## Anserine

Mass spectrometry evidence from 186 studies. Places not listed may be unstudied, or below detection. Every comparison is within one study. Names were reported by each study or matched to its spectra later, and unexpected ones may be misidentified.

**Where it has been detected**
* blood serum (Mus musculus); 15 studies
* liver (Mus musculus); 14 studies
* blood plasma (Mus musculus); 13 studies
* urine (Homo sapiens); 11 studies
* feces (Homo sapiens); 11 studies
* heart (Mus musculus); 9 studies
* cecal contents (Mus musculus); 8 studies
* gastrocnemius muscle (Mus musculus); 5 studies
* skeletal muscle (Bos taurus); 4 studies
* blood plasma (Homo sapiens); 4 studies
* left ventricle (Homo sapiens); 4 studies
* K562 cells (Homo sapiens); 4 studies
* lung (Mus musculus); 4 studies
* feces (Mus musculus); 4 studies
* cerebrospinal fluid (Mus musculus); 4 studies
* blood plasma (Rattus norvegicus); 4 studies
* kidney (Mus musculus); 3 studies
* hippocampus (Rattus norvegicus); 3 studies
* liver (Rattus norvegicus); 3 studies
* feces (microbial community with Homo sapiens); 3 studies
* breast cancer cell lines (Homo sapiens); 2 studies
* kidney cancer cell lines (Homo sapiens); 2 studies
* liver cancer cell lines (Homo sapiens); 2 studies
* prostate cancer cell lines (Homo sapiens); 2 studies
* right ventricle (Homo sapiens); 2 studies
* esophagus (Mus musculus); 2 studies
* brain (Mus musculus); 2 studies
* hippocampus (Mus musculus); 2 studies
* hypothalamus (Rattus norvegicus); 2 studies
* right ventricle (Rattus norvegicus); 2 studies
* lung (Rattus norvegicus); 2 studies
* skeletal muscle (Bison bison); 1 study
* beef muscle (Bos taurus); 1 study
* beef (Bos taurus); 1 study
* ground meat (Bos taurus); 1 study
* adipose tissue (Bos taurus); 1 study
* muscle (Bos taurus); 1 study
* blood serum (Bos taurus); 1 study
* blood serum (Canis lupus familiaris); 1 study
* MDCK cells (Canis lupus familiaris); 1 study
* larva (Danio rerio); 1 study
* brain (Danio rerio); 1 study
* eye (Danio rerio); 1 study
* fin (Danio rerio); 1 study
* heart (Danio rerio); 1 study
* intestine (Danio rerio); 1 study
* liver (Danio rerio); 1 study
* muscle (Danio rerio); 1 study
* blood serum (Danio rerio); 1 study
* cultured cells (Eggerthella lenta); 1 study
* cultured cells (Fusobacterium nucleatum); 1 study
* fish muscle (Gadus morhua); 1 study
* muscle (Gallus gallus); 1 study
* autonomic ganglia cancer cell lines (Homo sapiens); 1 study
* biliary tract cancer cell lines (Homo sapiens); 1 study
* bone cancer cell lines (Homo sapiens); 1 study
* central nervous system cancer cell lines (Homo sapiens); 1 study
* endometrium cancer cell lines (Homo sapiens); 1 study
* haematopoietic and lymphoid cancer cell lines (Homo sapiens); 1 study
* large intestine cancer cell lines (Homo sapiens); 1 study
* lung cancer cell lines (Homo sapiens); 1 study
* esophagus cancer cell lines (Homo sapiens); 1 study
* ovary cancer cell lines (Homo sapiens); 1 study
* pancreas cancer cell lines (Homo sapiens); 1 study
* pleura cancer cell lines (Homo sapiens); 1 study
* salivary gland cancer cell lines (Homo sapiens); 1 study
* skin cancer cell lines (Homo sapiens); 1 study
* soft tissue cancer cell lines (Homo sapiens); 1 study
* stomach cancer cell lines (Homo sapiens); 1 study
* thyroid cancer cells (Homo sapiens); 1 study
* upper aerodigestive tract cancer cell lines (Homo sapiens); 1 study
* urinary tract cancer cells (Homo sapiens); 1 study
* skeletal muscle (Homo sapiens); 1 study
* Ewing sarcoma cell lines (Homo sapiens); 1 study
* T-cell lymphoma cell lines (Homo sapiens); 1 study
* bile duct cancer cell lines (Homo sapiens); 1 study
* chondrosarcoma cell lines (Homo sapiens); 1 study
* colorectal cancer cell lines (Homo sapiens); 1 study
* endometrial cancer cell lines (Homo sapiens); 1 study
* esophageal cancer cell lines (Homo sapiens); 1 study
* giant cell tumor cells (Homo sapiens); 1 study
* glioma cells (Homo sapiens); 1 study
* Hodgkin lymphoma cell lines (Homo sapiens); 1 study
* medulloblastoma cell lines (Homo sapiens); 1 study
* melanoma cell lines (Homo sapiens); 1 study
* neuroblastoma cell lines (Homo sapiens); 1 study
* osteosarcoma cell lines (Homo sapiens); 1 study
* ovarian cancer cell lines (Homo sapiens); 1 study
* pancreatic cancer cell lines (Homo sapiens); 1 study
* cord blood plasma (Homo sapiens); 1 study
* saliva (Homo sapiens); 1 study
* liver (Homo sapiens); 1 study
* melanoma xenograft tumor (Homo sapiens with Mus musculus); 1 study
* HOG cells (Homo sapiens); 1 study
* intestinal lumen (Homo sapiens); 1 study
* stool (Homo sapiens); 1 study
* blood (Homo sapiens); 1 study
* neutrophils (Homo sapiens); 1 study
* thyroid (Homo sapiens); 1 study
* multiple myeloma cells (Homo sapiens); 1 study
* esophagus (Homo sapiens); 1 study
* tear fluid (Homo sapiens); 1 study
* cerebrospinal fluid (Homo sapiens); 1 study
* IMR-90 cells (Homo sapiens); 1 study
* clear cell renal cell carcinoma (Homo sapiens); 1 study
* kidney (Homo sapiens); 1 study
* right atrium (Homo sapiens); 1 study
* cerebellum (Homo sapiens); 1 study
* lymphoblastoid cell lines (Homo sapiens); 1 study
* neural progenitor cells (Homo sapiens); 1 study
* fish muscle (Mallotus villosus); 1 study
* roasted turkey breast (Meleagris gallopavo); 1 study
* ground meat (Meleagris gallopavo); 1 study
* muscle (Meleagris gallopavo); 1 study
* cecal contents (Mesocricetus auratus); 1 study
* gut (Mus musculus); 1 study
* vagina (Mus musculus); 1 study
* muscle (Mus musculus); 1 study
* hindbrain (Mus musculus); 1 study
* skeletal muscle (Mus musculus); 1 study
* feces (Mus musculus with Clostridia); 1 study
* cecal contents (Mus musculus with Clostridioides difficile); 1 study
* blood plasma (Mus musculus with Plasmodium chabaudi); 1 study
* hypothalamus (Mus musculus); 1 study
* medulla (Mus musculus); 1 study
* midbrain (Mus musculus); 1 study
* olfactory bulb (Mus musculus); 1 study
* pons (Mus musculus); 1 study
* thalamus (Mus musculus); 1 study
* basal ganglia (Mus musculus); 1 study
* brown adipose tissue (Mus musculus); 1 study
* cecum (Mus musculus with microbial community); 1 study
* intestinal epithelial cells (Mus musculus); 1 study
* Fh1fl/fl cells (Mus musculus); 1 study
* Fh1-/- cells (Mus musculus); 1 study
* mesenchymal stem cells (Mus musculus); 1 study
* hypothalamus neurons (Mus musculus); 1 study
* spleen (Mus musculus); 1 study
* urine (Mus musculus); 1 study
* cecal contents (Mus musculus with Eggerthella lenta); 1 study
* large intestine contents (Mus musculus); 1 study
* large intestine contents (Mus musculus with Eggerthella lenta); 1 study
* small intestine contents (Mus musculus); 1 study
* small intestine contents (Mus musculus with Eggerthella lenta); 1 study
* choroid plexus (Mus musculus); 1 study
* cecum (Mus musculus); 1 study
* small intestine (Mus musculus); 1 study
* frontal cortex (Mus musculus); 1 study
* colon mucosa (Mus musculus); 1 study
* extraocular muscle (Mus musculus); 1 study
* quadriceps muscle (Mus musculus); 1 study
* stomach contents (Mus musculus); 1 study
* proximal small intestine contents (Mus musculus); 1 study
* mid small intestine contents (Mus musculus); 1 study
* distal small intestine contents (Mus musculus); 1 study
* colon contents (Mus musculus); 1 study
* white adipose tissue (Mus musculus); 1 study
* amygdala (Mus musculus); 1 study
* feces (Mus musculus with Limosilactobacillus reuteri); 1 study
* bronchoalveolar lavage fluid (Mus musculus); 1 study
* Pfa1 cells (Mus musculus); 1 study
* cerebral cortex (Mus musculus); 1 study
* extensor digitorum longus muscle (Mus musculus); 1 study
* soleus muscle (Mus musculus); 1 study
* astrocytes (Mus musculus); 1 study
* portal vein plasma (Mus musculus); 1 study
* small cell lung cancer cells (Mus musculus); 1 study
* colon (Mus musculus); 1 study
* whole body (Oncorhynchus mykiss); 1 study
* tail muscle (Oncorhynchus mykiss); 1 study
* skeletal muscle (Oryctolagus cuniculus); 1 study
* blood serum (Rattus norvegicus); 1 study
* gastrocnemius muscle (Rattus norvegicus); 1 study
* heart (Rattus norvegicus); 1 study
* brown adipose tissue (Rattus norvegicus); 1 study
* white adipose tissue (Rattus norvegicus); 1 study
* cortex (Rattus norvegicus); 1 study
* skeletal muscle (vastus lateralis) (Rattus norvegicus); 1 study
* kidney (Rattus norvegicus); 1 study
* adrenal gland (Rattus norvegicus); 1 study
* colon (Rattus norvegicus); 1 study
* spleen (Rattus norvegicus); 1 study
* ovary (Rattus norvegicus); 1 study
* small intestine (Rattus norvegicus); 1 study
* vena cava (Rattus norvegicus); 1 study
* cerebrospinal fluid (Rattus norvegicus); 1 study
* INS-1 832/13 cells (Rattus norvegicus); 1 study
* pelvic floor muscle (Rattus sp.); 1 study
* salmon (Salmo salar); 1 study
* whole animal (Squamata); 1 study
* skeletal muscle (Sus scrofa); 1 study
* spicy raw tuna (Thunnus); 1 study
* gut (microbial community with Mus musculus); 1 study
* small intestine contents (microbial community with Mus musculus); 1 study
* cecal contents (microbial community with Mus musculus); 1 study
* feces (microbial community with Panthera pardus); 1 study
* feces (microbial community with Panthera tigris); 1 study
* seawater (microbial community); 1 study
* sea ice (microbial community); 1 study
* cooked minced meat (food metagenome); 1 study
* baby food (food metagenome); 1 study
* food (various food source organisms); 1 study

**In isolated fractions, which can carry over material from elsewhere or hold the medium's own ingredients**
* egg, polar extract (Apis mellifera); 1 study
* HT-29 cells, culture medium (Homo sapiens); 1 study
* Caco-2 cells, culture medium (Homo sapiens); 1 study
* culture medium (Homo sapiens); 1 study
* CAR-T cells, culture medium (Homo sapiens); 1 study
* heart interstitial fluid, interstitial fluid (Mus musculus); 1 study
* kidney interstitial fluid, interstitial fluid (Mus musculus); 1 study
* liver interstitial fluid, interstitial fluid (Mus musculus); 1 study
* lung interstitial fluid, interstitial fluid (Mus musculus); 1 study
* mesenchymal stem cells, mitochondria (Mus musculus); 1 study
* brain, tissue homogenate supernatant (Mus musculus with Staphylococcus aureus); 1 study
* galea, tissue homogenate supernatant (Mus musculus with Staphylococcus aureus); 1 study
* periprosthetic tissue, tissue homogenate supernatant (Mus musculus with Staphylococcus aureus); 1 study
* HEC-1-A cells, culture medium (Streptococcus pyogenes with Homo sapiens); 1 study

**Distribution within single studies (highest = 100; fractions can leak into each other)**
* Mus musculus: medulla 100, pons 97, thalamus 92, cerebellum 85, down to olfactory bulb 39
* Mus musculus: kidney 100, heart 48, lung 33, liver 12

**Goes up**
* mdx vs wild type, both without stress [blood plasma of adult male C57BL/10 wild-type and mdx mice]: 4.1x (n=8)
* mdx vs wild type, both after scruff stress [blood plasma of adult male C57BL/10 wild-type and mdx mice]: 26x (n=8)
* scruff stress vs no stress in mdx [blood plasma of adult male C57BL/10 wild-type and mdx mice]: 4.2x (n=8)
* 15% frankfurter diet vs chow control [serum of female Apc Min/+ mice]: 1.5x (n=9)
* streptomycin treatment vs untreated [cecal contents of adult C57BL/6 mice]: 1.6x (n=4)
* simplified microbiota colonization vs germ-free [cecum content of 12-week-old mice]: 1.7x (n=8)
* fiber-rich vs fiber-free diet, both germ-free [cecal contents of germ-free BALB/c mice]: 23x (n=4)
* fiber-rich vs fiber-free diet, both colonized with 14SM [cecal contents of BALB/c mice colonized with a 14-member synthetic human gut microbiota]: 18x (n=4)
* 48 h vs 6 h of growth in Mega-R medium [anaerobic liquid cultures of Eggerthella lenta (cells and medium)]: 3x (n=3)
* 48 h vs 6 h of growth in Mega medium [anaerobic liquid cultures of Fusobacterium nucleatum (cells and medium)]: 1.8x (n=3)
* Clostridia consortium colonization vs germ-free [feces of germ-free C57BL/6 mice]: quantified only in Clostridia (n=4)
* age 24 months vs birth [feces of infants and young children]: 32x (n=40)
* specific pathogen free microbiota vs germ-free [feces of adult male C57BL/6 mice]: 3.4x (n=6)
* Fh1 knockout vs Fh1fl/fl, both with non-targeting siRNA [mouse Fh1-/- kidney-derived cell clones CL1 and CL19 vs mouse Fh1fl/fl kidney-derived cells]: 2.3x (n=5)
* young (5-6 months) vs old (26 months), both untreated [hearts of 5-6-month-old C57BL/6 mice vs hearts of 26-month-old C57BL/6 mice]: 1.5x (n=10)
* BAY 2402234 vs DMSO, in IDH1 R132H cells [human HOG oligodendroglioma cells expressing IDH1 R132H]: 1.7x (n=8)
* Dars2 knockout vs control, both Dars2 fl/fl mice given tamoxifen [intestinal epithelial cells from the proximal small intestine of adult Dars2 fl/fl mice]: 2.1x (n=8)
* ischemic cardiomyopathy vs donor, males [left ventricular myocardium of human hearts]: 1.8x (n=7)
* high-fat diet vs chow diet [liver of adult male C57BL/6 mice]: 3.6x (n=4)
* Exoc5 knockdown vs control [canine MDCK kidney cells]: 1.6x (n=6)
* SC144 vs vehicle, both in monocrotaline rats [right ventricular free wall of adult male rats]: 2.5x (n=10)

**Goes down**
* db/db diabetic vs db/m control, both at night (ZT17) [EDTA blood plasma of 10-month-old male db/db mice vs EDTA blood plasma of 10-month-old male db/m mice]: 2.9x (n=3)
* young (8-12 weeks) vs adult (24-28 weeks), both on chow diet [blood plasma of male C57BL/6 mice]: 1.9x (n=10)
* bleomycin (4 weeks) vs saline [bronchoalveolar lavage fluid of adult male C57BL/6 mice]: 2.6x (n=6)
* metronidazole vs placebo, both on high-fat diet [cecal contents of 129S1/SvImJ mice]: 12x (n=4)
* vancomycin vs placebo, both on high-fat diet [cecal contents of 129S1/SvImJ mice]: 4.6x (n=4)
* metronidazole vs placebo, both on high-fat diet [cecal contents of C57BL/6J mice]: 5.4x (n=4)
* vancomycin vs placebo, both on high-fat diet [cecal contents of C57BL/6J mice]: 2.9x (n=4)
* 30 h after C. difficile challenge vs before challenge [cecal content of cefoperazone-treated adult C57BL/6 mice]: 2.1x (n=7)
* 129S1 vs C57BL/6J [cecal contents of male 129S1 mice fed a high-fat diet vs cecal contents of male C57BL/6J mice fed a high-fat diet]: 3.4x (n=6)
* 129S6 vs C57BL/6J [cecal contents of male 129S6 mice fed a high-fat diet vs cecal contents of male C57BL/6J mice fed a high-fat diet]: 13x (n=6)
* vegetarian vs omnivore diet [stool of healthy adult human donors]: 29x (n=8)
* exclusive enteral nutrition diet vs omnivore diet [stool of healthy adult volunteers]: 5.8x (n=10)
* vegan diet vs omnivore diet [stool of healthy adult volunteers]: 600x (n=8)
* muscle insulin receptor knockout vs control, both saline-treated [gastrocnemius muscle of mice]: 2.1x (n=5)
* muscle insulin receptor and IGF-1 receptor double knockout vs control, both saline-treated [gastrocnemius muscle of mice]: 6.2x (n=6)
* mdx vs C57BL10 control, both sedentary [gastrocnemius muscle of adult male mice]: 1.7x (n=5)
* SM14 (with Akkermansia muciniphila) vs SM13 (without), both without EAE [gut samples of gnotobiotic C57BL/6 mice]: 2x (n=4)
* R403Q-MHC mutant vs control [hearts of mice injected with saline]: 3.4x (n=8)
* transverse aortic constriction vs sham surgery, both on vehicle [heart tissue of mice]: 11x (n=4)
* antimicrobials vs untreated control [intestine of adult zebrafish]: 13x (n=8)
* 2400 ppm phenytoin for 4 weeks vs control diet [liver of male Wistar rats]: 2.9x (n=5)
* db/db vs WT, both exposed to room air [lungs of 10-week-old female db/db mice vs lungs of 10-week-old female WT C57BL/6J mice]: 1.7x (n=8)
* ozone vs air, both on control water [lung tissue of adult male C57BL/6J mice]: 1.6x (n=8)
* hyperoxia (>95% O2) vs room air, saline-treated [lungs of adult female C57BL/6 mice]: 2.3x (n=3)
* hyperoxia (>95% O2) vs room air, saline-treated [lungs of adult male C57BL/6 mice]: 1.9x (n=3)
* hypoxia vs normoxia [bone marrow mesenchymal stem cells from mouse, commercially obtained, cultured]: 1.8x (n=4)
* severe vs mild COVID-19 [neutrophils isolated from human blood]: 13x (n=26)
* monocrotaline with vehicle vs control [right ventricular free wall of adult male rats]: 2.6x (n=10)
* muscle insulin receptor and IGF-1 receptor double knockout vs control [skeletal muscle of mice]: 4.6x (n=6)
* 4-day vegetarian diet vs habitual omnivorous diet [urine of healthy omnivorous adult women]: 5.4x (n=35)
* cholelithiasis with Liver Qi Stagnation syndrome vs healthy [urine of adults with cholelithiasis vs urine of adults]: 4.1x (n=30)
* cholelithiasis with Liver-Gallbladder Damp-Heat syndrome vs healthy [urine of adults with cholelithiasis vs urine of adults]: 4.1x (n=28)

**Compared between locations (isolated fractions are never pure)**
* cerebellum vs cerebral cortex, both 16 weeks old [Mus musculus]: 2.3x higher (n=16)
* galea vs brain, day 3 post-infection [Mus musculus tissue homogenate supernatant]: 5.2x lower (n=5)
* kidney vs liver [Mus musculus]: 15x higher (n=3)
* liver vs heart [Mus musculus]: 4.7x lower (n=8)
* liver vs heart interstitial fluid [Mus musculus interstitial fluid]: 3.2x lower (n=8)
* olfactory bulb vs cerebral cortex [brain regions of 92-week-old wild-type C57BL/6N mice]: 1.7x lower (n=15)
* sea-ice meltwater vs seawater [particulate matter from sea-ice meltwater near Palmer Station, western Antarctic Peninsula vs particulate matter from surface seawater near Palmer Station, western Antarctic Peninsula]: 3x higher (n=3)